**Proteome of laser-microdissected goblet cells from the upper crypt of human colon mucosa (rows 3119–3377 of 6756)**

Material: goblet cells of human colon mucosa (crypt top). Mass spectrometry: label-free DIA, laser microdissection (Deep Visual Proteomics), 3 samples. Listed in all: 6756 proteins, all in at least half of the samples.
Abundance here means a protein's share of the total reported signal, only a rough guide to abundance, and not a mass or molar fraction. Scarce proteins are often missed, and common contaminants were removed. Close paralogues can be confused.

rank	symbol	name	amount (ppm)	found_in
3119	TMC4	Voltage-gated chloride channel TMC4	35	3/3
3120	UTRN	Utrophin	35	3/3
3121	MRPL27	Large ribosomal subunit protein bL27m	35	3/3
3122	NIF3L1	NIF3-like protein 1	35	3/3
3123	COMTD1	Catechol O-methyltransferase domain-containing protein 1	35	3/3
3124	MPRIP	Myosin phosphatase Rho-interacting protein	35	3/3
3125	ACTR1B	Beta-centractin	35	3/3
3126	MRPS21	Small ribosomal subunit protein bS21m	35	3/3
3127	VIRMA	Protein virilizer homolog	35	3/3
3128	KCMF1	E3 ubiquitin-protein ligase KCMF1	35	3/3
3129	CLPTM1	Putative lipid scramblase CLPTM1	35	3/3
3130	RBM12	RNA-binding protein 12	35	3/3
3131	GET4	Golgi to ER traffic protein 4 homolog	35	3/3
3132	SYNRG	Synergin gamma	35	3/3
3133	ATPAF1	ATP synthase mitochondrial F1 complex assembly factor 1	35	3/3
3134	RRAS2	Ras-related protein R-Ras2	35	3/3
3135	PURB	Transcriptional regulator protein Pur-beta	35	3/3
3136	ARL15	ADP-ribosylation factor-like protein 15	35	3/3
3137	SDC4	Syndecan-4	35	3/3
3138	MSRA	Mitochondrial peptide methionine sulfoxide reductase	35	3/3
3139	FTSJ3	pre-rRNA 2'-O-ribose RNA methyltransferase FTSJ3	35	3/3
3140	PSMG2	Proteasome assembly chaperone 2	35	3/3
3141	MRI1	Methylthioribose-1-phosphate isomerase	35	3/3
3142	IDI1	Isopentenyl-diphosphate Delta-isomerase 1	35	3/3
3143	IGSF8	Immunoglobulin superfamily member 8	35	3/3
3144	CCDC90B	Coiled-coil domain-containing protein 90B, mitochondrial	35	3/3
3145	BCL2L13	Bcl-2-like protein 13	35	3/3
3146	PPP1R21	Protein phosphatase 1 regulatory subunit 21	35	3/3
3147	NECAP1	Adaptin ear-binding coat-associated protein 1	35	3/3
3148	ESRP2	Epithelial splicing regulatory protein 2	35	3/3
3149	PPL	Periplakin	35	3/3
3150	AARSD1	Alanyl-tRNA editing protein Aarsd1	35	3/3
3151	UBAC2	Ubiquitin-associated domain-containing protein 2	35	3/3
3152	UQCR10	Cytochrome b-c1 complex subunit 9	35	3/3
3153	KPNA6	Importin subunit alpha-7	35	3/3
3154	MMS19	MMS19 nucleotide excision repair protein homolog	35	3/3
3155	SEL1L	Protein sel-1 homolog 1	35	3/3
3156	SERF2	Small EDRK-rich factor 2	35	3/3
3157	CIAO2A	Cytosolic iron-sulfur assembly component 2A	35	3/3
3158	HMBS	Porphobilinogen deaminase	35	3/3
3159	NAT10	RNA cytidine acetyltransferase	35	3/3
3160	MAP1S	Microtubule-associated protein 1S	35	3/3
3161	CARM1	Histone-arginine methyltransferase CARM1	35	3/3
3162	PHLDB1	Pleckstrin homology-like domain family B member 1	35	3/3
3163	MYO15B	Unconventional myosin-XVB	35	3/3
3164	IRS2	Insulin receptor substrate 2	35	3/3
3165	BCAR1	Breast cancer anti-estrogen resistance protein 1	35	3/3
3166	RABGAP1	Rab GTPase-activating protein 1	35	3/3
3167	DHRS7B	Dehydrogenase/reductase SDR family member 7B	35	3/3
3168	PEA15	Astrocytic phosphoprotein PEA-15	35	3/3
3169	STXBP3	Syntaxin-binding protein 3	35	3/3
3170	NOP2	28S rRNA (cytosine(4447)-C(5))-methyltransferase	35	3/3
3171	STAG2	Cohesin subunit SA-2	35	3/3
3172	DDX18	ATP-dependent RNA helicase DDX18	35	3/3
3173	PEX1	Peroxisomal ATPase PEX1	34	3/3
3174	IGHV2-70D	Immunoglobulin heavy variable 2-70D	34	3/3
3175	PTK2	Focal adhesion kinase 1	34	3/3
3176	RAB3GAP1	Rab3 GTPase-activating protein catalytic subunit	34	3/3
3177	NUDCD1	NudC domain-containing protein 1	34	3/3
3178	ZRANB2	Zinc finger Ran-binding domain-containing protein 2	34	3/3
3179	CPSF7	Cleavage and polyadenylation specificity factor subunit 7	34	3/3
3180	AMACR	Alpha-methylacyl-CoA racemase	34	3/3
3181	AVEN	Cell death regulator Aven	34	3/3
3182	EIF4G3	Eukaryotic translation initiation factor 4 gamma 3	34	3/3
3183	MRPL48	Large ribosomal subunit protein mL48	34	3/3
3184	ENAH	Protein enabled homolog	34	3/3
3185	MLYCD	Malonyl-CoA decarboxylase, mitochondrial	34	3/3
3186	NUDT16L1	Tudor-interacting repair regulator protein	34	3/3
3187	DRG2	Developmentally-regulated GTP-binding protein 2	34	3/3
3188	ALCAM	CD166 antigen	34	3/3
3189	ARHGEF2	Rho guanine nucleotide exchange factor 2	34	3/3
3190	TXNRD2	Thioredoxin reductase 2, mitochondrial	34	3/3
3191	PRPS1	Ribose-phosphate pyrophosphokinase 1	34	3/3
3192	PPM1B	Protein phosphatase 1B	34	3/3
3193	GLYR1	Cytokine-like nuclear factor N-PAC	34	3/3
3194	SMCHD1	Structural maintenance of chromosomes flexible hinge domain-containing protein 1	34	3/3
3195	F10	Coagulation factor X	34	3/3
3196	ARHGAP12	Rho GTPase-activating protein 12	34	3/3
3197	NFS1	Cysteine desulfurase	34	3/3
3198	GFM2	Ribosome-releasing factor 2, mitochondrial	34	3/3
3199	GOLGA7	Golgin subfamily A member 7	34	3/3
3200	DUSP3	Dual specificity protein phosphatase 3	34	3/3
3201	PRPF38B	Pre-mRNA-splicing factor 38B	34	3/3
3202	SZRD1	SUZ RNA-binding domain-containing	34	3/3
3203	RIDA	2-iminobutanoate/2-iminopropanoate deaminase	34	3/3
3204	SEMG1	Semenogelin-1	34	3/3
3205	CUX1	Protein CASP	34	3/3
3206	TTC39A	Tetratricopeptide repeat protein 39A	34	3/3
3207	SIGIRR	Single Ig IL-1-related receptor	34	3/3
3208	UQCC2	Ubiquinol-cytochrome c reductase complex assembly factor 2	34	3/3
3209	PARD6B	Partitioning defective 6 homolog beta	34	3/3
3210	SIGMAR1	Sigma non-opioid intracellular receptor 1	34	3/3
3211	NBAS	NBAS subunit of NRZ tethering complex	34	3/3
3212	MRPS18B	Small ribosomal subunit protein mS40	34	3/3
3213	COMMD10	COMM domain-containing protein 10	34	3/3
3214	RPS4Y1	Small ribosomal subunit protein eS4, Y isoform 1	34	2/3
3215	FGD4	FYVE, RhoGEF and PH domain-containing protein 4	34	3/3
3216	TUBAL3	Tubulin alpha chain-like 3	34	3/3
3217	USP47	Ubiquitin carboxyl-terminal hydrolase 47	34	3/3
3218	AKAP13	A-kinase anchor protein 13	34	3/3
3219	SPINT2	Kunitz-type protease inhibitor 2	34	3/3
3220	SMARCA5	SWI/SNF-related matrix-associated actin-dependent regulator of chromatin subfamily A member 5	34	3/3
3221	SELENOS	Selenoprotein S	34	3/3
3222	IRF2BP2	Interferon regulatory factor 2-binding protein 2	34	3/3
3223	ARHGEF6	Rho guanine nucleotide exchange factor 6	34	2/3
3224	ERAP2	Endoplasmic reticulum aminopeptidase 2	34	3/3
3225	LAMB3	Laminin subunit beta-3	34	3/3
3226	SUN2	SUN domain-containing protein 2	34	3/3
3227	FAM50A	Protein FAM50A	34	3/3
3228	MED4	Mediator of RNA polymerase II transcription subunit 4	34	3/3
3229	CDS2	Phosphatidate cytidylyltransferase 2	34	3/3
3230	TMEM30A	Cell cycle control protein 50A	34	3/3
3231	SHPK	Sedoheptulokinase	34	3/3
3232	FAM114A2	Protein FAM114A2	34	3/3
3233	CTPS1	CTP synthase 1	34	3/3
3234	CEPT1	Choline/ethanolaminephosphotransferase 1	34	3/3
3235	TWF2	Twinfilin-2	34	3/3
3236	AHSG	Alpha-2-HS-glycoprotein	34	3/3
3237	UBA6	Ubiquitin-like modifier-activating enzyme 6	34	3/3
3238	DPYSL3	Dihydropyrimidinase-related protein 3	34	3/3
3239	SCFD2	Sec1 family domain-containing protein 2	34	3/3
3240	CRNKL1	Crooked neck-like protein 1	34	3/3
3241	PROC	Vitamin K-dependent protein C	34	3/3
3242	UBE2L6	Ubiquitin/ISG15-conjugating enzyme E2 L6	34	3/3
3243	CPVL	Probable serine carboxypeptidase CPVL	33	3/3
3244	RAP1GDS1	Rap1 GTPase-GDP dissociation stimulator 1	33	3/3
3245	ASMTL	Probable bifunctional dTTP/UTP pyrophosphatase/methyltransferase protein	33	3/3
3246	ZC3H11A	Zinc finger CCCH domain-containing protein 11A	33	3/3
3247	PM20D2	Xaa-Arg dipeptidase	33	3/3
3248	INSR	Insulin receptor	33	3/3
3249	SRPK2	SRSF protein kinase 2	33	3/3
3250	NHERF2	Na(+)/H(+) exchange regulatory cofactor NHE-RF2	33	3/3
3251	BEST2	Bestrophin-2a	33	3/3
3252	TSNAX	Translin-associated protein X	33	3/3
3253	F5	Coagulation factor V	33	3/3
3254	SERPINB9	Serpin B9	33	3/3
3255	SPG7	Mitochondrial inner membrane m-AAA protease component paraplegin	33	3/3
3256	PML	Protein PML	33	3/3
3257	ADAP1	Arf-GAP with dual PH domain-containing protein 1	33	3/3
3258	GLUL	Glutamine synthetase	33	3/3
3259	CUL4A	Cullin-4A	33	3/3
3260	RALGAPB	Ral GTPase-activating protein subunit beta	33	3/3
3261	MINDY1	Ubiquitin carboxyl-terminal hydrolase MINDY-1	33	3/3
3262	WNK1	Serine/threonine-protein kinase WNK1	33	3/3
3263	UPF2	Regulator of nonsense transcripts 2	33	3/3
3264	UBAP2L	Ubiquitin-associated protein 2-like	33	3/3
3265	SMG7	Nonsense-mediated mRNA decay factor SMG7	33	2/3
3266	FCHO2	F-BAR domain only protein 2	33	3/3
3267	CSTF3	Cleavage stimulation factor subunit 3	33	3/3
3268	MCEE	Methylmalonyl-CoA epimerase, mitochondrial	33	3/3
3269	AGPAT3	1-acyl-sn-glycerol-3-phosphate acyltransferase gamma	33	3/3
3270	CST6	Cystatin-M	33	3/3
3271	WASHC4	WASH complex subunit 4	33	3/3
3272	UGT2B7	UDP-glucuronosyltransferase 2B7	33	3/3
3273	SLC35B3	Adenosine 3'-phospho 5'-phosphosulfate transporter 2	33	3/3
3274	EXOC7	Exocyst complex component 7	33	3/3
3275	WARS2	Tryptophan--tRNA ligase, mitochondrial	33	3/3
3276	ACAP2	Arf-GAP with coiled-coil, ANK repeat and PH domain-containing protein 2	33	3/3
3277	FYCO1	FYVE and coiled-coil domain-containing protein 1	33	3/3
3278	ME3	NADP-dependent malic enzyme, mitochondrial	33	3/3
3279	GNS	N-acetylglucosamine-6-sulfatase	33	3/3
3280	MBP	Myelin basic protein	33	3/3
3281	ATP2B3	Plasma membrane calcium-transporting ATPase 3	33	3/3
3282	OGFR	Opioid growth factor receptor	33	3/3
3283	SH3YL1	SH3 domain-containing YSC84-like protein 1	33	3/3
3284	SDCBP	Syntenin-1	33	3/3
3285	TBC1D2B	TBC1 domain family member 2B	33	3/3
3286	EHMT2	Histone-lysine N-methyltransferase EHMT2	33	3/3
3287	B3GNT7	UDP-GlcNAc:betaGal beta-1,3-N-acetylglucosaminyltransferase 7	33	3/3
3288	STX18	Syntaxin-18	33	3/3
3289	LYRM7	Complex III assembly factor LYRM7	33	3/3
3290	EMC4	ER membrane protein complex subunit 4	33	3/3
3291	NCCRP1	F-box only protein 50	33	3/3
3292	LDAH	Lipid droplet-associated hydrolase	33	3/3
3293	EMC7	Endoplasmic reticulum membrane protein complex subunit 7	33	3/3
3294	GBA2	Non-lysosomal glucosylceramidase	33	3/3
3295	SEPSECS	O-phosphoseryl-tRNA(Sec) selenium transferase	33	3/3
3296	AMBP	Protein AMBP	33	3/3
3297	GOSR1	Golgi SNAP receptor complex member 1	33	3/3
3298	PEX6	Peroxisomal ATPase PEX6	33	3/3
3299	TOR1AIP1	Torsin-1A-interacting protein 1	33	3/3
3300	NELFB	Negative elongation factor B	33	3/3
3301	SUPT6H	Transcription elongation factor SPT6	33	3/3
3302	FSCN1	Fascin	33	3/3
3303	PANK4	4'-phosphopantetheine phosphatase	33	3/3
3304	PARP12	Protein mono-ADP-ribosyltransferase PARP12	33	3/3
3305	NCK1	SH2/SH3 adapter protein NCK1	33	3/3
3306	MSH2	DNA mismatch repair protein Msh2	33	3/3
3307	DNAJC19	Mitochondrial import inner membrane translocase subunit TIM14	33	3/3
3308	NFYC	Nuclear transcription factor Y subunit gamma	33	3/3
3309	TOR1B	Torsin-1B	33	3/3
3310	RIC8A	Chaperone Ric-8A	33	3/3
3311	PQBP1	Polyglutamine-binding protein 1	33	3/3
3312	KDSR	3-ketodihydrosphingosine reductase	33	3/3
3313	CEP170B	Centrosomal protein of 170 kDa protein B	33	3/3
3314	STAB1	Stabilin-1	33	3/3
3315	NLRP2	NACHT, LRR and PYD domains-containing protein 2	33	3/3
3316	PAPOLA	Poly(A) polymerase alpha	33	3/3
3317	PCBD2	Pterin-4-alpha-carbinolamine dehydratase 2	33	3/3
3318	IGSF3	Immunoglobulin superfamily member 3	33	3/3
3319	CDC42BPG	Serine/threonine-protein kinase MRCK gamma	33	3/3
3320	SYK	Tyrosine-protein kinase SYK	32	3/3
3321	FIP1L1	Pre-mRNA 3'-end-processing factor FIP1	32	3/3
3322	RPRD1B	Regulation of nuclear pre-mRNA domain-containing protein 1B	32	3/3
3323	GPRC5A	Retinoic acid-induced protein 3	32	3/3
3324	DENND2D	DENN domain-containing protein 2D	32	3/3
3325	FLNC	Filamin-C	32	3/3
3326	CCL24	C-C motif chemokine 24	32	3/3
3327	TIMM29	Mitochondrial import inner membrane translocase subunit Tim29	32	3/3
3328	ARHGEF18	Rho guanine nucleotide exchange factor 18	32	3/3
3329	LMAN2L	VIP36-like protein	32	3/3
3330	ACOX3	Peroxisomal acyl-coenzyme A oxidase 3	32	3/3
3331	ARFGAP1	ADP-ribosylation factor GTPase-activating protein 1	32	3/3
3332	KIF2A	Kinesin-like protein KIF2A	32	3/3
3333	PPIL4	Peptidyl-prolyl cis-trans isomerase-like 4	32	3/3
3334	PIN4	Peptidyl-prolyl cis-trans isomerase NIMA-interacting 4	32	3/3
3335	LAMA4	Laminin subunit alpha-4	32	3/3
3336	PDSS2	All trans-polyprenyl-diphosphate synthase PDSS2	32	3/3
3337	MAPKAPK2	MAP kinase-activated protein kinase 2	32	3/3
3338	DAZAP1	DAZ-associated protein 1	32	3/3
3339	DDX54	ATP-dependent RNA helicase DDX54	32	3/3
3340	ZNRD2	Protein ZNRD2	32	3/3
3341	PDK4	[Pyruvate dehydrogenase (acetyl-transferring)] kinase isozyme 4, mitochondrial	32	3/3
3342	ZNF622	Cytoplasmic 60S subunit biogenesis factor ZNF622	32	3/3
3343	ABCB7	Iron-sulfur clusters transporter ABCB7, mitochondrial	32	3/3
3344	PPRC1	Peroxisome proliferator-activated receptor gamma coactivator-related protein 1	32	3/3
3345	CTPS2	CTP synthase 2	32	3/3
3346	ARAF	Serine/threonine-protein kinase A-Raf	32	3/3
3347	UCHL1	Ubiquitin carboxyl-terminal hydrolase isozyme L1	32	2/3
3348	SVIL	Supervillin	32	3/3
3349	RBM10	RNA-binding protein 10	32	3/3
3350	DMAC2L	ATP synthase subunit s, mitochondrial	32	3/3
3351	MB	Myoglobin	32	3/3
3352	NXF1	Nuclear RNA export factor 1	32	3/3
3353	THUMPD1	THUMP domain-containing protein 1	32	3/3
3354	APOOL	MICOS complex subunit MIC27	32	3/3
3355	AGO2	Protein argonaute-2	32	3/3
3356	TATDN1	Deoxyribonuclease TATDN1	32	3/3
3357	POLR2E	DNA-directed RNA polymerases I, II, and III subunit RPABC1	32	3/3
3358	DDX60	Probable ATP-dependent RNA helicase DDX60	32	3/3
3359	SF3B4	Splicing factor 3B subunit 4	32	3/3
3360	MRTO4	mRNA turnover protein 4 homolog	32	3/3
3361	NAA25	N-alpha-acetyltransferase 25, NatB auxiliary subunit	32	3/3
3362	RAB9A	Ras-related protein Rab-9A	32	3/3
3363	PNPLA6	Patatin-like phospholipase domain-containing protein 6	32	3/3
3364	AQR	RNA helicase aquarius	32	3/3
3365	CHERP	Calcium homeostasis endoplasmic reticulum protein	32	3/3
3366	CYP3A5	Cytochrome P450 3A5	32	3/3
3367	PATL1	Protein PAT1 homolog 1	32	3/3
3368	C9	Complement component C9	32	3/3
3369	PLBD2	Putative phospholipase B-like 2	32	3/3
3370	SERPIND1	Heparin cofactor 2	32	3/3
3371	ARSL	Arylsulfatase L	32	3/3
3372	RNF114	E3 ubiquitin-protein ligase RNF114	32	3/3
3373	ERGIC3	Endoplasmic reticulum-Golgi intermediate compartment protein 3	32	3/3
3374	ARHGAP44	Rho GTPase-activating protein 44	32	3/3
3375	VPS11	Vacuolar protein sorting-associated protein 11 homolog	32	3/3
3376	ZNRF2	E3 ubiquitin-protein ligase ZNRF2	32	3/3
3377	COX15	Heme A synthase COX15	32	3/3